# Escherichia coli nlpA (Lipoprotein 28) [P04846]

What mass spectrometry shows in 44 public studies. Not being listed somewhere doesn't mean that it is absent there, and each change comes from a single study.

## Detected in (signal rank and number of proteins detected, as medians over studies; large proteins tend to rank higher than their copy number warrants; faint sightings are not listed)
- cultured cells; no. 830 of 1900 (36 studies, middle half 510 to 1000)
- cultured cells (Escherichia coli with Piromyces finnis); no. 890 of 1600 (1 study)
- biofilm; no. 1200 of 2100 (2 studies, 960 to 1500)

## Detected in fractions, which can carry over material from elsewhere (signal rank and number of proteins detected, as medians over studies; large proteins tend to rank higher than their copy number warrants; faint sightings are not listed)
- cultured cells, membranes; no. 380 of 1600 (2 studies, 170 to 600)
- cultured cells, membrane vesicles, gradient fraction 3; no. 430 of 1600 (1 study)
- cultured cells, membrane vesicles, gradient fraction 4; no. 470 of 2000 (1 study)
- cultured cells, membrane vesicles, gradient fraction 5; no. 480 of 2000 (1 study)
- cultured cells, membrane vesicles, gradient fraction 6; no. 520 of 2000 (1 study)
- cultured cells, soluble fraction; no. 550 of 2100 (1 study)
- cultured cells, protein aggregates; no. 630 of 2400 (1 study)

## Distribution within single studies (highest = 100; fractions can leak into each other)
- fractions of cultured cells: membrane vesicles, gradient fraction 4 100, membrane vesicles, gradient fraction 3 95, membrane vesicles, gradient fraction 5 90, membrane vesicles, gradient fraction 2 87, down to membrane vesicles 40

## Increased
- periplasmic hGH production (DsbA signal peptide) vs empty vector, in Escherichia coli W3110 Δrha cells carrying a rhamnose-inducible expression vector, grown in LB: 1.8× (n=3)
- periplasmic hGH production (Hbp signal peptide) vs empty vector, in Escherichia coli W3110 Δrha cells carrying a rhamnose-inducible expression vector, grown in LB: 1.8× (n=3)
- periplasmic hGH production (OmpA signal peptide) vs empty vector, in Escherichia coli W3110 Δrha cells carrying a rhamnose-inducible expression vector, grown in LB: 1.9× (n=3)
- periplasmic hGH production (PhoA signal peptide) vs empty vector, in Escherichia coli W3110 Δrha cells carrying a rhamnose-inducible expression vector, grown in LB: 1.8× (n=3)
- early stationary phase vs exponential phase, in Escherichia coli K-12 DH5α cells grown in M9LB medium: 2.1× (n=3)
- hfq deletion vs wild type, in Escherichia coli K-12 MG1655 cells grown in Gutnick minimal medium and nitrogen-starved for 24 h: 1.6× (n=3)
- 5x rnpA49 amplification vs rnpA49 parent, both at 30 C, in Escherichia coli K-12 MG1655 cultures: 1.9× (n=2)
- 5x rnpA49 amplification vs rnpA49 parent, both at 40 C, in Escherichia coli K-12 MG1655 cultures: 2.3× (n=2)
- K4M-derived strains (cnFDH) vs K4e parent (psFDH), during mevalonate production, in formatotrophic engineered Escherichia coli strains carrying a mevalonate pathway plasmid, grown on formate and glucose: 1.9× (n=4)
- K4M* strain vs K4e parental strain, during mevalonate production, in engineered formatotrophic Escherichia coli K4 strains carrying the mevalonate pathway plasmid: 1.6× (n=4)
- evolved K4Me1 vs K4e parental strain, during mevalonate production, in engineered formatotrophic Escherichia coli K4 strains carrying the mevalonate pathway plasmid: 1.9× (n=4)
- evolved K4Me2 vs K4e parental strain, during mevalonate production, in engineered formatotrophic Escherichia coli K4 strains carrying the mevalonate pathway plasmid: 2.3× (n=4)

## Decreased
- exponential phase vs lag phase, in Escherichia coli K-12 DH5α cells grown in M9LB medium: 2× (n=3)
- nitroxoline-resistant mutant M7 vs wild type, in Escherichia coli ATCC 25922 grown to early stationary phase in Mueller-Hinton broth: 2.4× (n=4)
- nitroxoline-resistant mutant M10 vs wild type, in Escherichia coli ATCC 25922 grown to early stationary phase in Mueller-Hinton broth: 3.3× (n=4)
- glucose plus casamino acids vs glucose only, wild type, in Escherichia coli BW25113 cells grown in M9 minimal medium: 4.2× (n=3)
- glucose plus casamino acids vs glucose only, argR deletion, in Escherichia coli BW25113 cells grown in M9 minimal medium: 5× (n=3)
- glucose plus casamino acids vs glucose only, strain LY177, in Escherichia coli cells grown in M9 minimal medium: 4.5× (n=3)
- tolC ybjP double deletion vs wild type, exponential phase, in Escherichia coli BW25113 cells grown in Mueller Hinton broth, exponential phase: 3.4× (n=3)
- tolC ybjP double deletion vs wild type, stationary phase, in Escherichia coli BW25113 cells grown in Mueller Hinton broth, stationary phase: 2.1× (n=3)

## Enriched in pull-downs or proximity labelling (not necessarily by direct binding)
- DXPS-ABP 1 adduct pull-down vs biotin control, in pull-downs from Escherichia coli MG1655 lysate with immobilized DXPS-ABP 1 adducts: 2.6× (n=3, technical repeats)

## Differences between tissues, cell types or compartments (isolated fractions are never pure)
- Tris/Triton X-100-soluble fraction vs Tris-soluble fraction, in Escherichia coli K-12 MG1655 cells grown in LB to early stationary phase: quantified only in Triton-soluble (n=3)